== Os09g0533900, Endoglucanase 24 in Oryza sativa [Q69SG5] ==

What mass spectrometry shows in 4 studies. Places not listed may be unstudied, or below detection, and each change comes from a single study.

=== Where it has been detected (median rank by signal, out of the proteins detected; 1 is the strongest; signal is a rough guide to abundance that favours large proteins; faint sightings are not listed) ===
shoot; rank 1200 of 4300 (1 study)
shoot (Oryza sativa with Rhizoctonia solani); rank 1300 of 4300 (1 study)
leaf; rank 2200 of 5400 (2 studies, 1200 to 3300)
seedling; rank 2300 of 4200 (1 study)
seed; rank 3500 of 6000 (1 study)

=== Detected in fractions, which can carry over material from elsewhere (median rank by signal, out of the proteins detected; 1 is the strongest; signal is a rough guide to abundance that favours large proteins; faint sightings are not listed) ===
shoot, extracellular vesicles; rank 390 of 3900 (1 study)
shoot, extracellular vesicles (Oryza sativa with Rhizoctonia solani); rank 480 of 3300 (1 study)